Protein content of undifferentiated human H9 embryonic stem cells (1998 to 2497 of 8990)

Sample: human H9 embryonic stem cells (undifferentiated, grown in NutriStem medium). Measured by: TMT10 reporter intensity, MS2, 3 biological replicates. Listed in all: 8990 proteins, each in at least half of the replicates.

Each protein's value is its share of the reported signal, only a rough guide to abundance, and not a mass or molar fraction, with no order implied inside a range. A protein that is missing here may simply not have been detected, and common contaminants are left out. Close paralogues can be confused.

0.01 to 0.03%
* AARSD1 – Alanyl-tRNA editing protein Aarsd1
* AASDHPPT – L-aminoadipate-semialdehyde dehydrogenase-phosphopantetheinyl transferase
* ABCB6 – ATP-binding cassette sub-family B member 6
* ABCB7 – Iron-sulfur clusters transporter ABCB7, mitochondrial
* ABR – Active breakpoint cluster region-related protein
* ACAD8 – Isobutyryl-CoA dehydrogenase, mitochondrial
* ACP1 – Low molecular weight phosphotyrosine protein phosphatase
* ACTG1 – Actin, cytoplasmic 2
* ACTL6A – Actin-like protein 6A
* ACY1 – Aminoacylase-1
* ADD3 – Gamma-adducin
* ADK – Adenosine kinase
* ADRM1 – Proteasomal ubiquitin receptor ADRM1
* AGO1 – Protein argonaute-1
* AK3 – GTP:AMP phosphotransferase AK3, mitochondrial
* AKAP1 – A-kinase anchor protein 1, mitochondrial
* ALCAM – CD166 antigen
* ALDH16A1 – Aldehyde dehydrogenase family 16 member A1
* ALDH2 – Aldehyde dehydrogenase, mitochondrial
* ANAPC4 – Anaphase-promoting complex subunit 4
* ANAPC5 – Anaphase-promoting complex subunit 5
* ANK2 – Ankyrin-2
* ANKHD1 – Ankyrin repeat and KH domain-containing protein 1
* ANKRD28 – Serine/threonine-protein phosphatase 6 regulatory ankyrin repeat subunit A
* ANO10 – Anoctamin-10
* AP1M2 – AP-1 complex subunit mu-2
* AP3M1 – AP-3 complex subunit mu-1
* ARAP3 – Arf-GAP with Rho-GAP domain, ANK repeat and PH domain-containing protein 3
* ARFGAP3 – ADP-ribosylation factor GTPase-activating protein 3
* ARFIP2 – Arfaptin-2
* ARG2 – Arginase-2, mitochondrial
* ARHGAP17 – Rho GTPase-activating protein 17
* ARHGAP5 – Rho GTPase-activating protein 5
* ARHGEF1 – Rho guanine nucleotide exchange factor 1
* ARHGEF40 – Rho guanine nucleotide exchange factor 40
* ARL3 – ADP-ribosylation factor-like protein 3
* ARMCX1 – Armadillo repeat-containing X-linked protein 1
* ARMCX2 – Armadillo repeat-containing X-linked protein 2
* ARMCX3 – Armadillo repeat-containing X-linked protein 3
* ARMT1 – Damage-control phosphatase ARMT1
* ARPC4 – Actin-related protein 2/3 complex subunit 4
* ARPC5 – Actin-related protein 2/3 complex subunit 5
* ARRB2 – Beta-arrestin-2
* AS3MT – Arsenite methyltransferase
* ATL2 – Atlastin-2
* ATL3 – Atlastin-3
* ATP1A2 – Sodium/potassium-transporting ATPase subunit alpha-2
* ATP2B1 – Plasma membrane calcium-transporting ATPase 1
* ATP5PF – ATP synthase peripheral stalk subunit F6, mitochondrial
* ATP6V1E1 – V-type proton ATPase subunit E 1
* BAG3 – BAG family molecular chaperone regulator 3
* BAX – Apoptosis regulator BAX
* BCAS2 – Pre-mRNA-splicing factor SPF27
* BIN1 – Myc box-dependent-interacting protein 1
* BRD8 – Bromodomain-containing protein 8
* BYSL – Bystin
* C11orf98 – Uncharacterized protein C11orf98
* C1GALT1C1 – C1GALT1-specific chaperone 1
* C2CD5 – C2 domain-containing protein 5
* CAPZA2 – F-actin-capping protein subunit alpha-2
* CAVIN1 – Caveolae-associated protein 1
* CCN2 – CCN family member 2
* CCNB1 – G2/mitotic-specific cyclin-B1
* CCNB2 – G2/mitotic-specific cyclin-B2
* CD44 – CD44 antigen
* CDC42 – Cell division control protein 42 homolog
* CDCA8 – Borealin
* CDK13 – Cyclin-dependent kinase 13
* CDKN2AIP – CDKN2A-interacting protein
* CELF2 – CUGBP Elav-like family member 2
* CENPE – Centromere-associated protein E
* CFDP1 – Craniofacial development protein 1
* CHAF1B – Chromatin assembly factor 1 subunit B
* CHEK2 – Serine/threonine-protein kinase Chk2
* CHMP1A – Charged multivesicular body protein 1a
* CHMP1B – Charged multivesicular body protein 1b
* CHMP4B – Charged multivesicular body protein 4b
* CHMP7 – Charged multivesicular body protein 7
* CHTOP – Chromatin target of PRMT1 protein
* CIRBP – Cold-inducible RNA-binding protein
* CLDN6 – Claudin-6
* CLNS1A – Methylosome subunit pICln
* CLPB – Mitochondrial disaggregase
* CNOT2 – CCR4-NOT transcription complex subunit 2
* CNP – 2',3'-cyclic-nucleotide 3'-phosphodiesterase
* COG1 – Conserved oligomeric Golgi complex subunit 1
* COIL – Coilin
* COL6A2 – Collagen alpha-2(VI) chain
* CPS1 – Carbamoyl-phosphate synthase [ammonia], mitochondrial
* CRKL – Crk-like protein
* CRTAP – Cartilage-associated protein
* CSNK1E – Casein kinase I isoform epsilon
* CSNK2A2 – Casein kinase II subunit alpha'
* CSTF1 – Cleavage stimulation factor subunit 1
* CSTF2T – Cleavage stimulation factor subunit 2 tau variant
* CTBP2 – C-terminal-binding protein 2
* CTDP1 – RNA polymerase II subunit A C-terminal domain phosphatase
* CTNNBL1 – Beta-catenin-like protein 1
* CTSV – Cathepsin L2
* CYB5R3 – NADH-cytochrome b5 reductase 3
* CYCS – Cytochrome c
* DAP3 – Small ribosomal subunit protein mS29
* DAPK3 – Death-associated protein kinase 3
* DARS2 – Aspartate--tRNA ligase, mitochondrial
* DBT – Lipoamide acyltransferase component of branched-chain alpha-keto acid dehydrogenase complex, mitochondrial
* DCTN4 – Dynactin subunit 4
* DDAH1 – N(G),N(G)-dimethylarginine dimethylaminohydrolase 1
* DDAH2 – Putative hydrolase DDAH2
* DHX38 – Pre-mRNA-splicing factor ATP-dependent RNA helicase PRP16
* DLG1 – Disks large homolog 1
* DLGAP4 – Disks large-associated protein 4
* DMAP1 – DNA methyltransferase 1-associated protein 1
* DNAAF5 – Dynein axonemal assembly factor 5
* DNAJA3 – DnaJ homolog subfamily A member 3, mitochondrial
* DNAJB11 – DnaJ homolog subfamily B member 11
* DNAJC3 – DnaJ homolog subfamily C member 3
* DNAJC9 – DnaJ homolog subfamily C member 9
* DPM1 – Dolichol-phosphate mannosyltransferase subunit 1
* DPP9 – Dipeptidyl peptidase 9
* DSC2 – Desmocollin-2
* DTD1 – D-aminoacyl-tRNA deacylase 1
* DYNLL1 – Dynein light chain 1, cytoplasmic
* ECHDC1 – Ethylmalonyl-CoA decarboxylase
* ECI1 – Enoyl-CoA delta isomerase 1, mitochondrial
* EDRF1 – Erythroid differentiation-related factor 1
* EIF2B4
* EIF4A2 – Eukaryotic initiation factor 4A-II
* EIF4E – Eukaryotic translation initiation factor 4E
* ELOB – Elongin-B
* EML1 – Echinoderm microtubule-associated protein-like 1
* ENSA – Alpha-endosulfine
* EPB41L3 – Erythrocyte membrane protein band 4.1 like 3
* ERAP1 – Endoplasmic reticulum aminopeptidase 1
* ERBIN – Erbin
* ERCC2 – General transcription and DNA repair factor IIH helicase subunit XPD
* ERLIN1 – Erlin-1
* EWSR1 – RNA-binding protein EWS
* EXOC8 – Exocyst complex component 8
* EXOSC8 – Exosome complex component RRP43
* EXOSC9 – Exosome complex component RRP45
* EZH2 – Histone-lysine N-methyltransferase EZH2
* FABP3 – Fatty acid-binding protein, heart
* FADS2 – Acyl-CoA 6-desaturase
* FAHD2A – Oxaloacetate tautomerase FAHD2A, mitochondrial
* FAM136A – Protein FAM136A
* FAM3C – Protein FAM3C
* FAM50A – Protein FAM50A
* FAM98A – Protein FAM98A
* FASTKD2 – FAST kinase domain-containing protein 2, mitochondrial
* FASTKD5 – FAST kinase domain-containing protein 5, mitochondrial
* FBLIM1 – Filamin-binding LIM protein 1
* FBXO30 – F-box only protein 30
* FDXR – NADPH:adrenodoxin oxidoreductase, mitochondrial
* FGD4 – FYVE, RhoGEF and PH domain-containing protein 4
* FHL1 – Four and a half LIM domains protein 1
* FIP1L1
* FKBP15 – FK506-binding protein 15
* FMR1 – Fragile X messenger ribonucleoprotein 1
* FNDC3A – Fibronectin type-III domain-containing protein 3A
* FRG1 – Protein FRG1
* FRYL – Protein furry homolog-like
* GALNT1 – Polypeptide N-acetylgalactosaminyltransferase 1
* GAR1 – H/ACA ribonucleoprotein complex subunit 1
* GBE1 – 1,4-alpha-glucan-branching enzyme
* GET3 – ATPase GET3
* GGCT – Gamma-glutamylcyclotransferase
* GGH – Gamma-glutamyl hydrolase
* GIGYF1 – GRB10-interacting GYF protein 1
* GINS3 – DNA replication complex GINS protein PSF3
* GLMN – Glomulin
* GLS – Glutaminase kidney isoform, mitochondrial
* GLYR1 – Cytokine-like nuclear factor N-PAC
* GMDS – GDP-mannose 4,6 dehydratase
* GMFB – Glia maturation factor beta
* GNL3L – Guanine nucleotide-binding protein-like 3-like protein
* GOLGA5 – Golgin subfamily A member 5
* GORASP2 – Golgi reassembly-stacking protein 2
* GPKOW – G-patch domain and KOW motifs-containing protein
* GPT2 – Alanine aminotransferase 2
* GPX4 – Phospholipid hydroperoxide glutathione peroxidase GPX4
* GRWD1 – Glutamate-rich WD repeat-containing protein 1
* GSK3B – Glycogen synthase kinase-3 beta
* GULP1 – PTB domain-containing engulfment adapter protein 1
* GYS1 – Glycogen [starch] synthase, muscle
* H1-1 – Histone H1.1
* HAT1 – Histone acetyltransferase type B catalytic subunit
* HDAC1 – Histone deacetylase 1
* HEXIM1 – Protein HEXIM1
* HGS – Hepatocyte growth factor-regulated tyrosine kinase substrate
* HINT1 – Adenosine 5'-monophosphoramidase HINT1
* HM13 – Signal peptide peptidase
* HMGCR – 3-hydroxy-3-methylglutaryl-coenzyme A reductase
* HMGN1 – Non-histone chromosomal protein HMG-14
* HMOX2 – Heme oxygenase 2
* HOOK1 – Protein Hook homolog 1
* HPRT1 – Hypoxanthine-guanine phosphoribosyltransferase
* HSD17B12 – Very-long-chain 3-oxoacyl-CoA reductase
* HSPB1 – Heat shock protein beta-1
* HSPBP1 – Hsp70-binding protein 1
* HTATIP2 – Protein HTATIP2
* IDH3B – Isocitrate dehydrogenase [NAD] subunit beta, mitochondrial
* IGF1R – Insulin-like growth factor 1 receptor
* INF2 – Inverted formin-2
* INPP5B – Type II inositol 1,4,5-trisphosphate 5-phosphatase
* INPP5F – Phosphatidylinositide phosphatase SAC2
* INPPL1 – Phosphatidylinositol 3,4,5-trisphosphate 5-phosphatase 2
* IQSEC1 – IQ motif and SEC7 domain-containing protein 1
* ITPK1 – Inositol-tetrakisphosphate 1-kinase
* KDM2B – Lysine-specific demethylase 2B
* KDM5B – Lysine-specific demethylase 5B
* KIDINS220 – Kinase D-interacting substrate of 220 kDa
* KIF14 – Kinesin-like protein KIF14
* KIF20A – Kinesin-like protein KIF20A
* KIF22 – Kinesin-like protein KIF22
* KIFC1 – Kinesin-like protein KIFC1
* KLC2 – Kinesin light chain 2
* KMT2D – Histone-lysine N-methyltransferase 2D
* L2HGDH – L-2-hydroxyglutarate dehydrogenase, mitochondrial
* LARP7 – La-related protein 7
* LBR – Delta(14)-sterol reductase LBR
* LIMD2 – LIM domain-containing protein 2
* LMCD1 – LIM and cysteine-rich domains protein 1
* LRPAP1 – Alpha-2-macroglobulin receptor-associated protein
* LSG1 – Large subunit GTPase 1 homolog
* LSR – Lipolysis-stimulated lipoprotein receptor
* LTV1 – Protein LTV1 homolog
* LYPLA1 – Acyl-protein thioesterase 1
* MACROH2A2 – Core histone macro-H2A.2
* MAGOH – Protein mago nashi homolog
* MANBA – Beta-mannosidase
* MANF – Mesencephalic astrocyte-derived neurotrophic factor
* MAP2 – Microtubule-associated protein 2
* MAP2K3 – Dual specificity mitogen-activated protein kinase kinase 3
* MAPRE2 – Microtubule-associated protein RP/EB family member 2
* MAT2B – Methionine adenosyltransferase 2 subunit beta
* MDK – Midkine
* METAP1 – Methionine aminopeptidase 1
* METTL13 – eEF1A lysine and N-terminal methyltransferase
* METTL3 – N(6)-adenosine-methyltransferase catalytic subunit METTL3
* MFN1 – Mitofusin-1
* MFN2 – Mitofusin-2
* MIA2 – Melanoma inhibitory activity protein 2
* MICAL3 – [F-actin]-monooxygenase MICAL3
* MICU1 – Calcium uptake protein 1, mitochondrial
* MIOS – GATOR2 complex protein MIOS
* MIS18BP1 – Mis18-binding protein 1
* MIX23 – Protein MIX23
* MME – Neprilysin
* MRPL19 – Large ribosomal subunit protein bL19m
* MRPS27 – Small ribosomal subunit protein mS27
* MRPS31 – Small ribosomal subunit protein mS31
* MRPS5 – Small ribosomal subunit protein uS5m
* MRPS9 – Small ribosomal subunit protein uS9m
* MTA3 – Metastasis-associated protein MTA3
* MTCH1 – Mitochondrial carrier homolog 1
* MVD – Diphosphomevalonate decarboxylase
* MYCBP2 – E3 ubiquitin-protein ligase MYCBP2
* MYG1 – MYG1 exonuclease
* MYL6B – Myosin light chain 6B
* MYO1D – Unconventional myosin-Id
* NAA35 – N-alpha-acetyltransferase 35, NatC auxiliary subunit
* NACA – Nascent polypeptide-associated complex subunit alpha
* NAP1L4 – Nucleosome assembly protein 1-like 4
* NAV2 – Neuron navigator 2
* NAXE – NAD(P)H-hydrate epimerase
* NBN – Nibrin
* NDUFA10 – NADH dehydrogenase [ubiquinone] 1 alpha subcomplex subunit 10, mitochondrial
* NDUFAF2 – NADH dehydrogenase [ubiquinone] 1 alpha subcomplex assembly factor 2
* NEDD8 – Ubiquitin-like protein NEDD8
* NELFA – Negative elongation factor A
* NEPRO – Nucleolus and neural progenitor protein
* NID1 – Nidogen-1
* NIF3L1 – NIF3-like protein 1
* NIPSNAP1 – Protein NipSnap homolog 1
* NIT2 – Omega-amidase NIT2
* NKRF – NF-kappa-B-repressing factor
* NKTR – NK-tumor recognition protein
* NLE1 – Notchless protein homolog 1
* NMD3 – 60S ribosomal export protein NMD3
* NOL9 – Polynucleotide 5'-hydroxyl-kinase NOL9
* NOP16 – Nucleolar protein 16
* NOSIP – Nitric oxide synthase-interacting protein
* NOTCH3 – Neurogenic locus notch homolog protein 3
* NPC2 – NPC intracellular cholesterol transporter 2
* NRAS – GTPase NRas
* NSRP1 – Nuclear speckle splicing regulatory protein 1
* NT5C2 – Cytosolic purine 5'-nucleotidase
* NTPCR – Cancer-related nucleoside-triphosphatase
* NUP37 – Nucleoporin Nup37
* NUP62 – Nuclear pore glycoprotein p62
* NUSAP1 – Nucleolar and spindle-associated protein 1
* NUTF2 – Nuclear transport factor 2
* OBI1 – ORC ubiquitin ligase 1
* OGFOD1 – Prolyl 3-hydroxylase OGFOD1
* ORC5 – Origin recognition complex subunit 5
* OSBPL9 – Oxysterol-binding protein-related protein 9
* OTUB1 – Ubiquitin thioesterase OTUB1
* OTUD4 – OTU domain-containing protein 4
* PACSIN3 – Protein kinase C and casein kinase substrate in neurons protein 3
* PAFAH1B3 – Platelet-activating factor acetylhydrolase IB subunit alpha1
* PAIP1 – Polyadenylate-binding protein-interacting protein 1
* PAK1 – Serine/threonine-protein kinase PAK 1
* PAK1IP1 – p21-activated protein kinase-interacting protein 1
* PAK4 – Serine/threonine-protein kinase PAK 4
* PALS1 – Protein PALS1
* PANK4 – 4'-phosphopantetheine phosphatase
* PATL1 – Protein PAT1 homolog 1
* PBK – Lymphokine-activated killer T-cell-originated protein kinase
* PCCB – Propionyl-CoA carboxylase beta chain, mitochondrial
* PDCD10 – Programmed cell death protein 10
* PELO – Protein pelota homolog
* PFN2 – Profilin
* PGAM5 – Serine/threonine-protein phosphatase PGAM5, mitochondrial
* PGLS – 6-phosphogluconolactonase
* PGP – Glycerol-3-phosphate phosphatase
* PHF23 – PHD finger protein 23
* PHF6 – PHD finger protein 6
* PI4KA – Phosphatidylinositol 4-kinase alpha
* PIN4 – Peptidyl-prolyl cis-trans isomerase NIMA-interacting 4
* PLIN2 – Perilipin-2
* PLS1 – Plastin-1
* PML – Protein PML
* PNKP – Bifunctional polynucleotide phosphatase/kinase
* POGLUT2 – Protein O-glucosyltransferase 2
* POLA2 – DNA polymerase alpha subunit B
* POLDIP2 – Polymerase delta-interacting protein 2
* POP1 – Ribonucleases P/MRP protein subunit POP1
* PPA2 – Inorganic pyrophosphatase 2, mitochondrial
* PPAN – Suppressor of SWI4 1 homolog
* PPCS – Phosphopantothenate--cysteine ligase
* PPIG – Peptidyl-prolyl cis-trans isomerase G
* PPIH – Peptidyl-prolyl cis-trans isomerase H
* PPIL3 – Peptidyl-prolyl cis-trans isomerase-like 3
* PPP1R18 – Phostensin
* PPP3CA – Protein phosphatase 3 catalytic subunit alpha
* PQBP1 – Polyglutamine-binding protein 1
* PRCP – Lysosomal Pro-X carboxypeptidase
* PRIM2 – DNA primase large subunit
* PRKAR2A – cAMP-dependent protein kinase type II-alpha regulatory subunit
* PRKCD – Protein kinase C delta type
* PRPF38A – Pre-mRNA-splicing factor 38A
* PSMB2 – Proteasome subunit beta type-2
* PSMB4 – Proteasome subunit beta type-4
* PSMD8 – 26S proteasome non-ATPase regulatory subunit 8
* PSMG2 – Proteasome assembly chaperone 2
* PSPH – Phosphoserine phosphatase
* PTBP2 – Polypyrimidine tract-binding protein 2
* PTPRF – Receptor-type tyrosine-protein phosphatase F
* PXN – Paxillin
* PYM1 – Partner of Y14 and mago
* QRSL1 – Glutamyl-tRNA(Gln) amidotransferase subunit A, mitochondrial
* RAB11FIP1 – Rab11 family-interacting protein 1
* RAB2A – Ras-related protein Rab-2A
* RAB35 – Ras-related protein Rab-35
* RAB5C – Ras-related protein Rab-5C
* RAB8A – Ras-related protein Rab-8A
* RAD23B – UV excision repair protein RAD23 homolog B
* RALA – Ras-related protein Ral-A
* RASA1 – Ras GTPase-activating protein 1
* RB1CC1 – RB1-inducible coiled-coil protein 1
* RBM19 – Probable RNA-binding protein 19
* RBM22 – Pre-mRNA-splicing factor RBM22
* RBM3 – RNA-binding protein 3
* RBM6 – RNA-binding protein 6
* RBPMS – RNA-binding protein with multiple splicing
* RBPMS2 – RNA-binding protein with multiple splicing 2
* RCOR2 – REST corepressor 2
* RELCH – RAB11-binding protein RELCH
* REXO2 – Oligoribonuclease, mitochondrial
* RIOK1 – Serine/threonine-protein kinase RIO1
* RIOK2 – Serine/threonine-protein kinase RIO2
* RMDN3 – Regulator of microtubule dynamics protein 3
* RNGTT – mRNA-capping enzyme
* RPL27A – Large ribosomal subunit protein uL15
* RPLP1 – Large ribosomal subunit protein P1
* RPP30 – Ribonuclease P protein subunit p30
* RPS26/RPS26P11 – Small ribosomal subunit protein eS26
* RPS27L – Ribosomal protein eS27-like
* RPS28 – Small ribosomal subunit protein eS28
* RRAGC – Ras-related GTP-binding protein C
* RRP1 – Ribosomal RNA processing protein 1 homolog A
* RRP8 – Ribosomal RNA-processing protein 8
* RTKN – Rhotekin
* SAAL1 – Protein SAAL1
* SAMHD1 – Deoxynucleoside triphosphate triphosphohydrolase SAMHD1
* SBDS – Ribosome maturation protein SBDS
* SCAF11 – Protein SCAF11
* SCAF8 – SR-related and CTD-associated factor 8
* SCD – Stearoyl-CoA desaturase
* SDF4 – 45 kDa calcium-binding protein
* SEC16A – Protein transport protein Sec16A
* SEC24A – Protein transport protein Sec24A
* SEC61A1 – Protein transport protein Sec61 subunit alpha isoform 1
* SELENBP1 – Methanethiol oxidase
* SELENOH – Selenoprotein H
* SENP3 – Sentrin-specific protease 3
* SFXN1 – Sideroflexin-1
* SH3BP4 – SH3 domain-binding protein 4
* SH3KBP1 – SH3 domain-containing kinase-binding protein 1
* SHPK – Sedoheptulokinase
* SHROOM3 – Protein Shroom3
* SIPA1L1 – Signal-induced proliferation-associated 1-like protein 1
* SKIC8 – Superkiller complex protein 8
* SKP1 – S-phase kinase-associated protein 1
* SLC12A2 – Solute carrier family 12 member 2
* SLC38A1 – Sodium-coupled neutral amino acid symporter 1
* SLC4A1AP – Kanadaptin
* SLMAP – Sarcolemmal membrane-associated protein
* SMAP – Small acidic protein
* SMARCB1 – SWI/SNF-related matrix-associated actin-dependent regulator of chromatin subfamily B member 1
* SMARCE1 – SWI/SNF-related matrix-associated actin-dependent regulator of chromatin subfamily E member 1
* SMPD4
* SNAP23 – Synaptosomal-associated protein 23
* SNRPB2 – U2 small nuclear ribonucleoprotein B''
* SNRPD3 – Small nuclear ribonucleoprotein Sm D3
* SNU13 – NHP2-like protein 1
* SNX12 – Sorting nexin-12
* SNX17 – Sorting nexin-17
* SNX27 – Sorting nexin-27
* SORBS2 – Sorbin and SH3 domain-containing protein 2
* SPATS2L – SPATS2-like protein
* SPCS2 – Signal peptidase complex subunit 2
* SPTLC1 – Serine palmitoyltransferase 1
* SQLE – Squalene monooxygenase
* SRC – Proto-oncogene tyrosine-protein kinase Src
* SREK1 – Splicing regulatory glutamine/lysine-rich protein 1
* SRFBP1 – Serum response factor-binding protein 1
* SRRM1 – Serine/arginine repetitive matrix protein 1
* SRSF2 – Serine/arginine-rich splicing factor 2
* STK10 – Serine/threonine-protein kinase 10
* STK38 – Serine/threonine-protein kinase 38
* STRN4 – Striatin-4
* STX18 – Syntaxin-18
* STX5 – Syntaxin-5
* SVIL – Supervillin
* TAB1 – TGF-beta-activated kinase 1 and MAP3K7-binding protein 1
* TAF6 – Transcription initiation factor TFIID subunit 6
* TARS2 – Threonine--tRNA ligase, mitochondrial
* TBCB – Tubulin-folding cofactor B
* TECR – Very-long-chain enoyl-CoA reductase
* TELO2 – Telomere length regulation protein TEL2 homolog
* TES – Testin
* TFCP2 – Alpha-globin transcription factor CP2
* TGOLN2 – Trans-Golgi network integral membrane protein 2
* THADA – tRNA (32-2'-O)-methyltransferase regulator THADA
* THOC6 – THO complex subunit 6
* TIMM50 – Mitochondrial import inner membrane translocase subunit TIM50
* TK1 – Thymidine kinase, cytosolic
* TM9SF4 – Transmembrane 9 superfamily member 4
* TMED10 – Transmembrane emp24 domain-containing protein 10
* TMEM43 – Transmembrane protein 43
* TMF1 – TATA element modulatory factor
* TMX2 – Thioredoxin-related transmembrane protein 2
* TOMM34 – Mitochondrial import receptor subunit TOM34
* TPM2 – Beta tropomyosin isoform
* TRIM2 – Tripartite motif-containing protein 2
* TRIM25 – E3 ubiquitin/ISG15 ligase TRIM25
* TRIP10 – Cdc42-interacting protein 4
* TRMT1 – tRNA (guanine(26)-N(2))-dimethyltransferase
* TRMT1L – tRNA (guanine(27)-N(2))-dimethyltransferase
* TRNT1 – CCA tRNA nucleotidyltransferase 1, mitochondrial
* TSG101 – Tumor susceptibility gene 101 protein
* TSN – Translin
* TSNAX – Translin-associated protein X
* UBE2I – SUMO-conjugating enzyme UBC9
* UBLCP1 – Ubiquitin-like domain-containing CTD phosphatase 1
* UBXN4 – UBX domain-containing protein 4
* UCHL5 – Ubiquitin carboxyl-terminal hydrolase isozyme L5
* UQCRFS1/UQCRFS1P1 – Cytochrome b-c1 complex subunit Rieske, mitochondrial
* URB1 – Nucleolar pre-ribosomal-associated protein 1
* UROD – Uroporphyrinogen decarboxylase
* USP34 – Ubiquitin carboxyl-terminal hydrolase 34
* USP36 – Ubiquitin carboxyl-terminal hydrolase 36
* USP8 – Ubiquitin carboxyl-terminal hydrolase 8
* UTP11 – Probable U3 small nucleolar RNA-associated protein 11
* UTP18 – U3 small nucleolar RNA-associated protein 18 homolog
* VAC14 – Protein VAC14 homolog
* VAPB – Vesicle-associated membrane protein-associated protein B/C
* VIL1 – Villin-1
* VPS26A – Vacuolar protein sorting-associated protein 26A
* VPS39 – Vam6/Vps39-like protein
* VPS45 – Vacuolar protein sorting-associated protein 45
* VPS4B – Vacuolar protein sorting-associated protein 4B
* WDFY1 – WD repeat and FYVE domain-containing protein 1
* WDR48 – WD repeat-containing protein 48
* WDR70 – WD repeat-containing protein 70
* WTAP – Pre-mRNA-splicing regulator WTAP
* XAB2 – Pre-mRNA-splicing factor SYF1
* YARS2 – Tyrosine--tRNA ligase, mitochondrial
* YWHAB – 14-3-3 protein beta/alpha
* ZC2HC1A – Zinc finger C2HC domain-containing protein 1A
* ZC3HC1 – Zinc finger C3HC-type protein 1
* ZMAT2 – Zinc finger matrin-type protein 2
* ZNF280C – Zinc finger protein 280C
* ZNF281 – Zinc finger protein 281
* ZNF483 – Zinc finger protein 483
* ZNF512 – Zinc finger protein 512
* ZNF609 – Zinc finger protein 609
* ZNF93 – Zinc finger protein 93
* ZPR1 – Zinc finger protein ZPR1